## Canis lupus HSP90B1 (Endoplasmin) [P41148]

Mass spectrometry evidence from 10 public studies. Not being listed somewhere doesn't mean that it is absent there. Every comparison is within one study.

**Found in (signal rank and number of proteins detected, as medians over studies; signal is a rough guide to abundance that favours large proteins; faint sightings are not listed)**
• MDCK cells (Canis lupus familiaris with Influenza A virus)  no. 23 of 1300 (1 study)
• SI-6 cells (Canis lupus familiaris with Influenza A virus)  no. 24 of 1300 (1 study)
• endothelial colony-forming cells  no. 74 of 7200 (1 study)
• mammary tumor  no. 140 of 2000 (1 study)
• MDCK cells  no. 83 of 740 (1 study)
• bone  no. 59 of 110 (1 study)
• mammary gland stroma  no. 84 of 160 (1 study)
• cerebrospinal fluid  no. 560 of 1000 (1 study)

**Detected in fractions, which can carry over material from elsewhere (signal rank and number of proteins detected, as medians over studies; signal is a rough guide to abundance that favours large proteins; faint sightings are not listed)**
• ileum, mucus  no. 67 of 3100 (1 study)
• jejunum, mucus  no. 79 of 3500 (1 study)
• duodenum, mucus  no. 88 of 3300 (1 study)
• proximal colon, mucus  no. 100 of 3200 (1 study)
• distal colon, mucus  no. 150 of 3600 (1 study)
• cecum, mucus  no. 150 of 2700 (1 study)
• adipose-derived mesenchymal stem cells, culture medium  no. 70 of 580 (2 studies, 69 to 72)
• cerebrospinal fluid, SEC fraction 4  no. 330 of 1100 (1 study)

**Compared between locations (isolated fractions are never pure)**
• pooled cerebrospinal fluid from dogs; SEC fraction 3 vs SEC fraction 4: 3x lower (n=3)